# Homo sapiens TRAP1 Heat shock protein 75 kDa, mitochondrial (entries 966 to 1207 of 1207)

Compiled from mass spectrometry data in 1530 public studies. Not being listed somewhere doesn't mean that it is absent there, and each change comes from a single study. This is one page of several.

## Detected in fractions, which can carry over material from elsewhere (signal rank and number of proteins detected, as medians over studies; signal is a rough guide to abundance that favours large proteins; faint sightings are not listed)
- foreskin fibroblasts, cytoplasm: rank 750 of 5900 (1 study)
- spinal cord, synaptoneurosomes: rank 730 of 5500 (1 study)
- fibroblasts, nucleus: rank 850 of 6600 (1 study)
- IMR-90 cells, soluble fraction: rank 900 of 7100 (1 study)
- Kelly cells, plasma membrane: rank 620 of 3400 (1 study)
- NCI-H358 cells in decellularized lung scaffold, extracellular matrix extract (Homo sapiens with Rattus norvegicus): rank 600 of 3000 (1 study)
- engineered vascular tissue, ECM-enriched extract (guanidine): rank 980 of 7800 (1 study)
- fibroblasts, mitochondria-enriched membranes: rank 610 of 3100 (1 study)
- angular gyrus, Sarkosyl-soluble fraction: rank 700 of 4000 (1 study)
- SiHa cells, cytoplasm: rank 520 of 2200 (1 study)
- H1299 cells, nuclear inclusions: rank 660 of 3300 (1 study)
- brain, sarkosyl-insoluble fraction: rank 580 of 2500 (1 study)
- iPSC-derived astrocytes, culture medium: rank 650 of 3100 (1 study)
- SK-N-AS cells, plasma membrane: rank 770 of 4400 (1 study)
- kidney tubulointerstitium, cellular fraction: rank 520 of 2000 (1 study)
- KM12L4a cells, culture medium: rank 630 of 2700 (1 study)
- fibroblasts, nucleus (Homo sapiens with Murine respirovirus): rank 980 of 6600 (1 study)
- plasma cells, cell surface: rank 720 of 3500 (1 study)
- Caco-2 cells, membranes: rank 650 of 2600 (1 study)
- neuroblastoma xenograft, plasma membrane: rank 840 of 4300 (1 study)
- NGP cells, plasma membrane: rank 980 of 5500 (1 study)
- blood plasma, depleted of abundant proteins: rank 660 of 2200 (3 studies, 300 to 1100)
- fetal cortex cerebroids, soluble ECM fraction: rank 760 of 2800 (1 study)
- PNT2 cells, membranes: rank 790 of 3000 (1 study)
- pancreatic cancer cell lines, culture medium: rank 940 of 4100 (1 study)
- cancer-associated fibroblasts, culture medium: rank 970 of 4100 (1 study)
- colorectal cancer cell lines, culture medium: rank 970 of 4100 (1 study)
- lung cancer cell lines, culture medium: rank 980 of 4100 (1 study)
- engineered vascular tissue, soluble extract: rank 1400 of 8100 (1 study)
- naive pluripotent stem cells, chromatin: rank 1200 of 5600 (1 study)
- iPSC-derived motor neurons, synaptosomes: rank 940 of 3300 (1 study)
- SH-SY5Y cells, plasma membrane: rank 1100 of 4600 (1 study)
- virions (Zaire ebolavirus with Homo sapiens): rank 960 of 3300 (1 study)
- 16HBE14o- cells, microvesicles (Homo sapiens with Mycobacteroides abscessus): rank 1300 of 4500 (1 study)
- IMR-5 cells, plasma membrane: rank 1300 of 4500 (1 study)
- NBL-S cells, plasma membrane: rank 1400 of 4800 (1 study)

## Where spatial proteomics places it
- mitochondrion: U2OS cells, NCI-H1975 cells, NCI-H2009 cells, Flp-In 293 cells, MRC-5 cells, fibroblasts, HFFF2 cells, liver, HEK293 cells, SGBS adipocytes, THP-1 cells, iNeurons, iPSC-CMs, CFBE41o- cells, A549 cells

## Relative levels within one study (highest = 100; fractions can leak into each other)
- biliary tract cancer cell lines 100, pleura cancer cell lines 64, endometrium cancer cell lines 61, large intestine cancer cell lines 59, down to central nervous system cancer cell lines 31
- induced pluripotent stem cells 100, neural progenitor cells 48, cortical neurons 31
- hepatocytes 100, Kupffer cells 19, hepatic stellate cells 16, liver sinusoidal endothelial cells 13
- BV-173 cells cell surface 100, RS4;11 cells cell surface 41, EBV B lymphoblastoid cells cell surface 31, SEM cells cell surface 31, down to KOPN-8 cells cell surface 9
- HL-60 cells 100, PLB-985 cells 69, SIG-M5 cells 62, KG-1 cells 61, down to EOL-1 cells 27
- SH-4 cells 100, SK-MEL-1 cells 84, A375 cells 66, SK-MEL-3 cells 58, down to G-361 cells 43
- MN-60 cells 100, 697 cells 97, TANOUE cells 96, COG-LL-356h cells 85, down to COG-LL-355h cells 37
- SU.86.86 cells 100, KYSE-270 cells 87, TT cells 52, COR-L24 cells 17
- AsPC-1 cells 100, Hs 766T cells 76, MIA PaCa-2 cells 54, PL45 cells 47
- 2102Ep cells 100, embryonic stem cells 76, foreskin fibroblasts 41
- NUGC cells 100, MKN cells 40, HFE cells 23
- fractions of trophectoderm stem cells: nanovesicles 100, whole 42, extracellular vesicles 10
- HCT116 cells 100, HEK293T cells 76, U2OS cells 42, RPE1 cells 32
- HuH-1 cells 100, HepG2 cells 94, HuH-6 cells 88, PH5CH hepatocytes 64, down to Huh7 cells 31
- K562 cells 100, MCF7 cells 75, SK-MEL-2 cells 62, NCI-H1975 cells 60, down to LPS141 cells 34
- SW1990 cells 100, AsPC-1 cells 65, MIA PaCa-2 cells 42, PANC-1 cells 35, down to Panc 10.05 cells 29
- LNCaP cells 100, RKO cells 78, K562 cells 74, MCF7 cells 72, down to GAMG cells 18
- HuH-1 cells 100, HepG2 cells 94, Huh-6 cells 89, PH5CM-LTb1 cells 88, down to Huh7 cells 31
- PANC-1 cells 100, PANC-1 and stellate cell co-culture 89
- KURAMOCHI cells 100, A2780 cells 97, OVSAHO cells 82, JHOC-5 cells 77, down to NIH:OVCAR-3 cells 38
- bone marrow reticulocytes 100
- fractions of neural stem cells: cytosol 100, whole 90, nucleus 23
- K562 cells 100, NOMO-1 cells 93, MOLM-16 cells 34
- MCF10A cells 100, BT-549 cells 45, MDA-MB-231 cells 17
- fractions of HEK293T cells: whole 100, microsomes 32, REEP5-positive ER membrane vesicles 28
- fractions of HEK293T cells: whole 100, SEC61b-positive ER membrane vesicles 56, microsomes 35
- fractions of MDA-MB-231 cells: motile vesicles 100, blebbisomes 40, large extracellular vesicles 40, small extracellular vesicles 3

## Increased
- primary B cells isolated from human peripheral blood and cultured; EBV infection (2 days) vs uninfected: 1.9× (n=3)
- primary B cells isolated from human peripheral blood and cultured; EBV infection (4 days) vs uninfected: 3× (n=3)
- primary B cells isolated from human peripheral blood and cultured; EBV infection (7 days) vs uninfected: 2.9× (n=3)
- primary B cells isolated from human peripheral blood and cultured; EBV infection (14 days) vs uninfected: 3.1× (n=3)
- primary B cells isolated from human peripheral blood and cultured; EBV infection (28 days) vs uninfected: 3.1× (n=3)
- sorted CD14++CD16- classical blood monocytes of adults; ARDS vs healthy control: 4× (n=4)
- surgically resected breast tissue from patients with triple-negative breast cancer; triple-negative breast tumor vs matched adjacent non-tumor tissue: 1.5× (n=9)
- primary chronic lymphocytic leukemia B cells from peripheral blood of patients, cultured ex vivo; 96 h after BCR stimulation vs before stimulation: 2.2× (n=6)
- formalin-fixed paraffin-embedded tissue from colorectal cancer patients; primary colorectal cancer tumour vs normal colon tissue: 1.8× (n=16)
- colon tissue from colorectal cancer patients; colorectal cancer tumor vs adjacent normal tissue: 1.6× (n=45)
- colorectal adenocarcinoma tissue of colorectal cancer patients vs colonic mucosa of colorectal cancer patients; colorectal adenocarcinoma vs matched benign colonic mucosa: 2.1× (n=15)
- adipocytes differentiated in culture from stromal vascular fraction cells of human subcutaneous adipose tissue; rosiglitazone vs solvent control: 5.1× (n=7)
- laser-microdissected epithelial cells from human fallopian tube lesions and high-grade serous carcinoma; STIL vs FOXJ1-negative epithelium: 1.5× (n=8)
- laser-microdissected epithelial cells from human fallopian tube lesions and high-grade serous carcinoma; invasive carcinoma vs FOXJ1-negative epithelium: 1.6× (n=6)
- left ventricular heart tissue of humans; Barth syndrome vs non-failing donors: 1.6× (n=13)
- human HEK293 wild-type cells; hypoxia (1% O2, 1 week) vs normoxia (21% O2): 1.5× (n=3)
- human HEK293T cells; MG132 vs DMSO in cysteine-free medium: 2× (n=4)
- human HFF-1 foreskin fibroblasts; HCMV infection (72 h) vs mock, in wild-type cells: 1.5× (n=4)
- human HFF-1 foreskin fibroblasts; HCMV infection (72 h) vs mock, in ZAP knockout cells: 1.6× (n=4)
- human HMC3 microglial cells; narciclasine (24 h) vs DMSO: 1.5× (n=3)
- human HMC3 microglial cells; Torin2 (24 h) vs DMSO: 1.7× (n=3)
- human IMR-32 neuroblastoma cells stably transduced with shRNA lentivirus; PHLDA1 silencing vs control shRNA: 1.6× (n=5)
- laser-microdissected inner epidermis (excluding stratum corneum) of human skin biopsies; lesional vs non-lesional skin of psoriasis patients: 1.7× (n=8)
- laser-microdissected inner epidermis (excluding stratum corneum) of human skin biopsies; lesional psoriasis skin vs healthy control skin: 2.2× (n=8)
- small extracellular vesicles from the supernatant of human iPSC-derived astrocytes; JC polyomavirus infection (day 28) vs mock infection: 2.5× (n=4)
- human Ff-I01 iPSCs differentiated into hepatocyte-like cells in 2D culture; day 17 of differentiation vs day 0 iPSCs: 1.5× (n=2)
- immortalized human KM155C25 skeletal muscle satellite cells; differentiation day 3 (72 h) vs proliferating myoblasts (day -1): 1.3× (n=3)
- immortalized human KM155C25 skeletal muscle satellite cells; differentiation day 4 (96 h) vs proliferating myoblasts (day -1): 1.4× (n=3)
- liver tissue of patients with metastatic colorectal cancer vs colon tissue of patients with metastatic colorectal cancer; liver metastasis vs normal adjacent colon mucosa: 2.7× (n=4)
- monocyte-derived myeloid cells from healthy human blood donors vs monocytes from healthy human blood donors; M1 macrophages vs monocytes: 2.2× (n=3)
- serum-free culture medium of human MDA-MB-231 breast cancer cells; palbociclib (7 days) vs DMSO: 1.5× (n=3)
- human MM.1S multiple myeloma cells; E14 (1 µM, 18 h) vs DMSO: 2× (n=4)
- formalin-fixed paraffin-embedded pancreas tissue from people; pancreatoblastoma vs normal: 1.5× (n=9)
- laser-microdissected cells from formalin-fixed prostate tissue of a patient with signet ring cell carcinoma; signet ring carcinoma cells vs non-cancerous epithelial cells: 1.8× (n=3)
- vastus lateralis skeletal muscle of adult men; long-term endurance training vs untrained, in men: 1.3× (n=9)
- full-thickness skin biopsies from leg wounds of healthy older adults; 2 days after wounding vs 1 day after wounding: 1.3× (n=14)
- patient-derived SU-DIPGXIII diffuse midline glioma cells; FB23-2 (8 µM, 24 h) vs DMSO: 2.1× (n=3)
- PMA-differentiated human THP-1 macrophages; MVA infection (12 h) vs mock-infected (12 h): 1.5× (n=2)
- PMA-differentiated human THP-1 macrophages; MVA infection with cytosine arabinoside (12 h) vs mock-infected (12 h): 1.5× (n=2)
- human U-2 OS osteosarcoma cells; CPSF6 knockdown vs non-silencing control, both at 37 °C: 1.5× (n=4)
- human U-2 OS osteosarcoma cells; CPSF6 knockdown vs non-silencing control, both at 39 °C: 1.5× (n=4)
- human UM-Chor1 chordoma cells expressing Cas9; TBXT-inhibiting DARPin D4 vs control DARPin E3_5, both with non-targeting sgRNA: 1.7× (n=3)
- human UM-Chor1 chordoma cells expressing Cas9; TBXT-inhibiting DARPin D4 vs control DARPin E3_5, both with IGFBP3 knockout: 1.7× (n=3)
- human WERI-RB1 retinoblastoma cells; etoposide-resistant WERI-ETOR vs parental WERI-RB1: 1.6× (n=5)

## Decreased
- brain tissue from human donors; c9+FTLD-TDP vs healthy control: 2.3× (n=10)
- human BT-549 breast cancer cells vs human MCF-10A breast epithelial cells; BT-549 triple-negative breast cancer cells vs non-tumorigenic MCF-10A cells: 2.2× (n=9)
- engineered cardiac microtissues from human embryonic stem cell-derived cardiomyocytes and fibroblasts; hESC-macrophage engraftment vs no macrophages, day 3: 1.6× (n=7)
- engineered cardiac microtissues from human embryonic stem cell-derived cardiomyocytes and fibroblasts; hESC-macrophage engraftment vs no macrophages, day 14: 1.6× (n=9)
- human cerebral organoids derived from stem cells; day 25 vs day 0 of differentiation: 1.9× (n=4)
- human cerebral organoids derived from stem cells; day 43 vs day 0 of differentiation: 2.1× (n=4)
- human cerebral organoids derived from stem cells; day 70 vs day 0 of differentiation: 2.5× (n=4)
- human cerebral organoids derived from stem cells; day 120 vs day 0 of differentiation: 2.5× (n=4)
- cortical neurons differentiated from human induced pluripotent stem cells vs neural progenitor cells differentiated from human induced pluripotent stem cells; neurons vs neural progenitor cells: 1.6× (n=6)
- human neocortex-derived neuroepithelial stem cell cultures; 90 days of differentiation vs undifferentiated stem cells: 1.7× (n=3)
- embryoid bodies differentiated from human HS980 embryonic stem cells vs human HS980 embryonic stem cells; embryoid body differentiation vs undifferentiated stem cells: 1.4× (n=3)
- primary normal human epidermal keratinocytes (NHEK) expanded in culture; UVA irradiation (7 days) vs unirradiated: quantified only in control 7 d (n=3)
- frontal cortex tissue homogenates from human donors; cerebral amyloid angiopathy vs non-demented controls (Braak 0-3): 1.9× (n=5)
- human GSC456 glioblastoma stem cells; YRDC knockdown vs control knockdown, both in high threonine medium: 1.4× (n=4)
- human HEK293 cells; COX6B1 knockout vs wild type: 2.2× (n=3)
- human HEK293 cells; ATP5F1B knockout vs wild type: 1.6× (n=3)
- human HEK293T cells; chronic heat stress 39 °C for 4 days vs 37 °C, Hsp90α knockout: 1.6× (n=3)
- hepatic progenitor cells (day 9 of differentiation) derived from human embryonic stem cells; HNF4A DNA-binding domain deletion vs wild type, at day 9: 1.5× (n=4)
- immature hepatocytes (day 16 of differentiation) derived from human embryonic stem cells; HNF4A DNA-binding domain deletion vs wild type, at day 16: 1.7× (n=4)
- human HL-60 cells; ATRA (10 µM, 72 h) vs no ATRA, wild type: 1.7× (n=2)
- human HT-29 colorectal adenocarcinoma cells; 25 µM mitragynine (24 h) vs DMSO vehicle: 1.7× (n=5)
- human HT-29 colorectal adenocarcinoma cells; 50 µM mitragynine (24 h) vs DMSO vehicle: 1.7× (n=5)
- human hTERT RPE-1 retinal pigment epithelial cells; ionizing radiation-induced senescence vs proliferating cells: 2× (n=4)
- human imBMEP-A immortalized bone marrow erythroid progenitor cells; day 7 vs day 0 of differentiation: 1.8× (n=8)
- human hiPSC-derived Ngn2-induced neurons vs human hiPSCs; Ngn2-induced neurons (18 days) vs hiPSCs: 3.6× (n=2)
- H9 human embryonic stem cells differentiating into induced neurons by NGN2 induction; day 2 vs day 0 of neuronal differentiation: 1.3× (n=2)
- H9 human embryonic stem cells differentiating into induced neurons by NGN2 induction; day 6 vs day 0 of neuronal differentiation: 1.4× (n=2)
- H9 human embryonic stem cells differentiating into induced neurons by NGN2 induction; day 8 vs day 0 of neuronal differentiation: 1.6× (n=2)
- H9 human embryonic stem cells differentiating into induced neurons by NGN2 induction; day 10 vs day 0 of neuronal differentiation: 1.9× (n=2)
- H9 human embryonic stem cells differentiating into induced neurons by NGN2 induction; day 12 vs day 0 of neuronal differentiation: 1.9× (n=2)
- human iPSC-derived NGN2-induced glial-free excitatory neurons (igNeurons) differentiated from iPSCs; 9 days of differentiation vs undifferentiated iPSCs: 1.9× (n=3)
- human iPSC-derived NGN2-induced glial-free excitatory neurons (igNeurons) differentiated from iPSCs; day 40 neurons vs undifferentiated iPSCs: 1.7× (n=3)
- human iPSC-derived endothelial cells vs human induced pluripotent stem cells; iPSC-derived endothelial cells (day 21) vs undifferentiated iPSCs: 2.2× (n=3)
- human induced pluripotent stem cells differentiated into keratinocytes in culture; day 17 of differentiation vs day 0: 1.7× (n=5)
- human Ff-I01 iPSCs differentiated into hepatocyte-like cells in 2D culture; day 4 of differentiation vs day 0 iPSCs: 1.7× (n=2)
- human Ff-I01 iPSCs differentiated into hepatocyte-like cells in 2D culture; day 7 of differentiation vs day 0 iPSCs: 1.6× (n=3)
- human Ff-I01 iPSCs differentiated into hepatocyte-like cells in 2D culture; day 9 of differentiation vs day 0 iPSCs: 1.7× (n=3)
- human Ff-I01 iPSCs differentiated into hepatocyte-like cells in 2D culture; day 11 of differentiation vs day 0 iPSCs: 1.3× (n=3)
- human jejunal enteroids derived from adult stem cells; apical-out suspension culture vs Matrigel culture, both in differentiation medium for 6 days: 2× (n=4)
- lysosomes isolated by Lyso-IP from human K562 CRISPRi cells (total lysosomal extract); MYLIP knockdown vs non-targeting control: 1.4× (n=3)
- human LUHMES cells differentiated towards neurons in culture; day 15 of differentiation vs day 0, wild type: 3.3× (n=3)
- membrane proteins from human lung adenocarcinoma cell lines; CL1-5 cell line vs CL1-0 cell line: 3.1× (n=3)
- human MCF10A cells; TGF-β1 (10 days) vs untreated: 1.8× (n=2)
- human MCF7 breast cancer cells; long-term estrogen-deprived (LTED) vs parental, both serum-starved and unstimulated: 1.7× (n=3)
- human MCF7 breast cancer cells; long-term estrogen-deprived (LTED) cells in their own estrogen-free medium vs parental cells in normal medium: 1.7× (n=3)
- human MCF7 breast cancer cells; long-term estrogen deprivation vs parental regular medium: 1.8× (n=3)
- human MDA-MB-231 breast cancer cells; palbociclib (7 days) vs DMSO, in serum-containing medium: 1.4× (n=2)
- human MDA-MB-231 triple-negative breast cancer cells; TR-57 (150 nM, 48 h) vs DMSO vehicle: 1.6× (n=11)
- human MDA-MB-231 breast cancer cells vs human MCF-10A breast epithelial cells; MDA-MB-231 triple-negative breast cancer cells vs non-tumorigenic MCF-10A cells: 5.9× (n=9)
- WHO grade I meningioma tumour tissue from patients; formalin-fixed paraffin-embedded vs fresh frozen preservation: 1.9× (n=8)
- primary human monocyte-derived macrophages differentiated in vitro from blood CD14+ monocytes; M2c (M-CSF, then IL-10) vs M1 (GM-CSF, then LPS and IFN-γ): 3× (n=4)
- neural progenitor cells differentiated from human induced pluripotent stem cells vs human induced pluripotent stem cells; neural progenitor cells vs pluripotent stem cells: 2.1× (n=6)
- 3D neural stem cell spheroids derived from human SBAD2 iPSCs by neural induction vs human SBAD2 induced pluripotent stem cells; day 21 neural stem cells vs day 0 iPSCs: 2.2× (n=5)
- human PC3 prostate cancer cells vs human RWPE-1 benign prostate epithelial cells; PC3 prostate cancer cells vs benign RWPE-1 cells, both in MEM: 1.8× (n=3)
- human ReNcell neural stem cells differentiated into neurons; day 3 vs day 0 of neuronal induction, 2D culture: 1.5× (n=2)
- human ReNcell neural stem cells differentiated into neurons; day 8 vs day 0 of neuronal induction, 2D culture: 1.6× (n=2)
- human RPE1 cells arrested in G1 with palbociclib; palbociclib 6 days vs 2 days: 1.4× (n=3)
- human RPE1 cells arrested in G1 with palbociclib; palbociclib alone (enlarged) vs palbociclib plus Torin1 for 6 days: 1.5× (n=3)
- human SH-SY5Y neuroblastoma cells; differentiated vs undifferentiated, wild type: 1.5× (n=3)
- sonicate fluid from arthroplasty components removed at revision surgery from people; periprosthetic joint infection vs non-infectious arthroplasty failure: 2.9× (n=24)

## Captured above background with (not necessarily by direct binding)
- anti-HA pull-downs from human A549 cells expressing HA-tagged viral proteins; HA-SARS-CoV ORF3b pull-down vs control pull-down: quantified only in SARS ORF3b (n=4)
- neutravidin pull-downs of clicked probe-labeled proteins from human epithelial cancer cells; x-alk-IAA probe with UV vs DMSO vehicle: 2.4× (n=4)
- immunoprecipitates from DSP-crosslinked human HCT116 cells; anti-Protrudin immunoprecipitation vs no-antibody control: 2.5× (n=3)
- streptavidin pull-downs of biotinylated proteins from human HCT116 cells; BioID2-CLUH vs GFP-BioID2: 3.5× (n=3)
- immunoprecipitates from parental human HCT116 cells; HUWE1 pull-down vs IgG control, parental cells: quantified only in Parental HUWE1 IP (n=3)
- immunoprecipitates from human HCT116 cells with the wild-type HUWE1 cysteine re-introduced at the endogenous locus; HUWE1 pull-down vs IgG control, HUWE1-WT cells: quantified only in WT HUWE1 IP (n=3)
- streptavidin pull-downs of biotinylated proteins from human HCT116 cells expressing endogenous miniTurbo fusions; TOM20-miniTurbo BioID vs CPT1A-miniTurbo BioID control: 9.4× (n=2)
- anti-FLAG pull-downs from human HEK293 cells; FLAG-SFXN4 pull-down vs control pull-down: 2.6× (n=3)
- streptavidin pull-downs of biotinylated proteins from mitochondria of human HEK293 Flp-In T-REx cells expressing BirA* fusions; GTPBP8-BirA* vs mitochondrial targeting sequence-BirA* control: 3.1× (n=3)
- streptavidin pull-downs of biotinylated proteins from mitochondria of human HEK293 Flp-In T-REx cells expressing BirA* fusions; GTPBP8 S124A-BirA* vs mitochondrial targeting sequence-BirA* control: 3.9× (n=3)
- anti-FLAG pull-downs of mitochondria from human HEK293 Flp-In T-REx cells; FLAG-TOM20 pull-down vs control pull-down: 2.3× (n=4)
- anti-FLAG Virotrap particle pull-downs from human HEK293T cells; mature ISG15 bait vs eDHFR bait, both with interferon-α for 24 h: quantified only in ISG15 + IFN (n=4)
- anti-FLAG Virotrap particle pull-downs from human HEK293T cells; non-conjugatable ISG15 bait vs eDHFR bait, both with interferon-α for 24 h: quantified only in ISG15 GG>AA + IFN (n=4)
- anti-FLAG Virotrap particle pull-downs from human HEK293T cells; ISG15 precursor bait vs eDHFR bait, both with interferon-α for 24 h: quantified only in pre-ISG15 + IFN (n=4)
- immunoprecipitates from RIPK2-knockout human HEK293T cells transfected with RIPK2 constructs; anti-FLAG pull-down of 3xFLAG-RIPK2 vs IgG control pull-down: 9.1× (n=4)
- immunoprecipitates from RIPK2-knockout human HEK293T cells transfected with RIPK2 constructs; anti-FLAG pull-down of cytoplasmic (NES) 3xFLAG-RIPK2 vs IgG control pull-down: 9.5× (n=4)
- streptavidin pull-downs of biotinylated proteins from human HEK293T cells; C-terminal BirA-PAX3-FOXO1 proximity labelling vs BirA alone: quantified only in C-BirA PAX3-FOXO1 (n=4)
- anti-Flag pull-downs from human HEK293T cells; Flag-p62 pull-down vs empty vector pull-down: 7.7× (n=3)
- streptavidin pull-downs from methanol-fixed human HEK293T cells expressing profilin 1 variants, labelled in trans with antibody-APEX2; SunTag-tagged PFN1 C71G vs untagged PFN1 C71G: 3.2× (n=3)
- streptavidin pull-downs from methanol-fixed human HEK293T cells expressing profilin 1 variants, labelled in trans with antibody-APEX2; SunTag-tagged PFN1 M114T vs untagged PFN1 M114T: 2.5× (n=3)
- human HEK293T cells expressing EMC3-mScarlet epitope-tag constructs; ER-tag anti-HA IP vs control-tag IP: 46× (n=3)
- anti-GFP pull-downs from human HEK293T cells transfected with GFP constructs; BBS6-GFP pull-down vs GFP alone: quantified only in BBS6 bait (n=4)
- streptavidin pull-downs of newly synthesized extracellular matrix proteins from human NCI-H358 lung carcinoma cell tumoroids; Ac4GalNAz-labelled pull-down vs vehicle (DMSO) pull-down: quantified only in tumoroid Ac4GalNAz (n=4)
- StcE E447D mucin pull-downs from human OVCAR-3 ovarian cancer cell lysate vs human OVCAR-3 ovarian cancer cell lysate; StcE E447D pull-down vs unenriched lysate: 16× (n=3)
- streptavidin pull-downs from patient-derived glioblastoma culture U3047MG; endocytosed biotinylated capture vs control capture, hypoxia: 4.4× (n=3)
- nuclear anti-HSL immunoprecipitates from human preadipocytes vs nuclear anti-IgG immunoprecipitates from human preadipocytes; nuclear HSL immunoprecipitation vs IgG control: quantified only in HSL IP (n=3)
- streptavidin-type (NeutrAvidin) enrichment of probe-labelled proteins from human SJSA-1 cells; OB-b3 probe vs parent compound OB-b alone: quantified only in probe (n=4)
- biotin-neutravidin enrichments of photo-crosslinked, clicked proteins from human SJSA-1 osteosarcoma cells; probe PP-2 vs parent compound without probe: quantified only in probe (n=4)
- anti-GFP nanobody pull-downs from nuclear extracts of human U2OS cells; YFP-PML pull-down vs wild-type control pull-down, both treated with 1 uM arsenic for 2 h: 3.3× (n=4)
- streptavidin pull-downs from human U87MG glioma cells; surface-biotinylated capture vs control capture, hypoxia: 3.9× (n=3)
- streptavidin pull-downs from human U87MG glioma cells; endocytosed biotinylated capture vs control capture, normoxia: 2.8× (n=3)

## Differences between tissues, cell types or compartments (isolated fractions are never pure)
- Homo sapiens; embryonal carcinoma cells vs foreskin fibroblasts: 2.6× higher (n=3)
- extracellular vesicles isolated by density gradient from postmortem brain tissue of individuals with Alzheimer's disease; density fraction 7 (mitochondria-enriched EVs) vs fraction 4 (endo-lysosomal-enriched EVs): 3.7× higher (n=8)
- extracellular vesicles isolated by density gradient from postmortem brain tissue of individuals with Alzheimer's disease; density fraction 8 vs fraction 1: 18× higher (n=5)
- Homo sapiens; cancer-associated fibroblasts vs cancer cell lines: 2× lower (n=3)
- Homo sapiens CD4+ T cells; membrane/organelle fraction vs cytosol, resting cells: 2.9× higher (n=3)
- Homo sapiens cultured cells; nucleus vs cytoplasm in mock-infected cells: 7.1× lower (n=4)
- Homo sapiens; cultured fibroblasts vs cultured keratinocytes: 2.7× lower (n=5)
- Homo sapiens; embryonic stem cells vs foreskin fibroblasts: 1.9× higher (n=3)
- laser-capture microdissected formalin-fixed lung tissue from humans; epithelium overlying fibroblastic foci vs IPF alveoli: 3.7× higher (n=11)
- Homo sapiens; fibroblasts vs embryonic stem cells: 2.5× lower (n=3)
- Homo sapiens; fibroblasts vs iPSCs: 1.5× lower (n=3)
- Homo sapiens; foreskin fibroblasts vs H9 embryonic stem cells: 1.4× lower (n=3)
- Homo sapiens; foreskin fibroblasts vs HS980 embryonic stem cells: 1.5× lower (n=3)
- Homo sapiens foreskin fibroblasts; nuclear vs cytoplasmic fraction, mock-infected: 6× lower (n=3)
- Homo sapiens; tumor cell regions vs cancer-associated fibroblast regions: 2.3× higher (n=3)
- human HEK293T cells expressing cleavable epitope-tagged REEP5; microsomes vs cell lysate: 3.1× lower (n=3)
- human HEK293T cells expressing cleavable epitope-tagged SEC61b; microsomes vs cell lysate: 2.9× lower (n=3)
- Homo sapiens; hepatic stellate cells vs hepatocytes: 6× lower (n=3)
- Homo sapiens; Huh-7 Lunet hepatoma cells vs HEK293 cells: 2.1× lower (n=4)
- Homo sapiens; HUVECs vs iPSCs: 1.9× lower (n=3)
- Homo sapiens iPSC-derived cortical neurons; neurites vs somata, wild-type ZNF804A: 1.8× lower (n=5)
- extracellular vesicles from conditioned medium of human Jurkat cells; 30,000 g pellet vs 10,000 g pellet: 4.1× lower (n=3)
- extracellular vesicles from conditioned medium of human Jurkat cells; 100,000 g pellet vs 10,000 g pellet: 10× lower (n=3)
- Homo sapiens; KURAMOCHI vs NIHOVCAR3 cells: 2.5× higher (n=6)
- Homo sapiens; KURAMOCHI vs CAOV3 cells: 1.7× higher (n=6)
- Homo sapiens; liver sinusoidal endothelial cells vs hepatocytes: 7.4× lower (n=3)
- Homo sapiens; low-density vs normal-density neutrophils, both from G-CSF-treated donors: 4.8× higher (n=6)
- extracellular vesicles from human MDA-MB-231 breast cancer cells; MoVes vs small EVs: 41× higher (n=3)
- human neural stem cells; nucleus vs whole cell input: 3.9× lower (n=4)
- human neural stem cells; nucleus vs cytosol: 4.3× lower (n=4)
- Homo sapiens; ductal organoids vs exocrine tissue: 3.9× higher (n=2)
- Homo sapiens; stroma vs tumor epithelium: 5.7× lower (n=15)
- Homo sapiens; PC3 vs 22RV1 cells, both vehicle controls in full medium: 1.7× higher (n=2)
- human SW480 colorectal cancer cells; small extracellular vesicles vs cell lysate: quantified only in SW480 lysate (n=3)
- human SW480 colorectal cancer cells; small membrane-bound remnants vs cell lysate: 5.7× lower (n=3)
- human SW620 colorectal cancer cells; small membrane-bound remnants vs cell lysate: 4.2× lower (n=3)
- Homo sapiens trophectoderm stem cells; extracellular vesicles vs whole cell lysate: 3.8× lower (n=6)
- laser-microdissected formalin-fixed post-mortem human brain tissue; white matter vs cortex in control brain: 1.9× lower (n=3)

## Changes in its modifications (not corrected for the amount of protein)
- K95 acetylation (Q12931): human HAP1 cells; MS-275 (3 µM, 24 h) vs untreated: 1.3× higher (n=3)
- K95 acetylation (Q12931): human JJN3 multiple myeloma cells; KANSL2 knockout vs wild type: 1.7× lower (n=4)
- S568 phosphorylation (Q12931): human MIA PaCa-2 pancreatic cancer cells; MRTX1257 (24 h) vs DMSO: 2.6× higher (n=4)
- S568 phosphorylation (Q12931): human pancreatic ductal adenocarcinoma cells; copanlisib (24 h) vs vehicle control (24 h): 2.6× higher (n=3)
- S568 phosphorylation (Q12931): human pancreatic ductal adenocarcinoma cells; copanlisib plus subasumstat (24 h) vs vehicle control (24 h): 2.7× higher (n=3)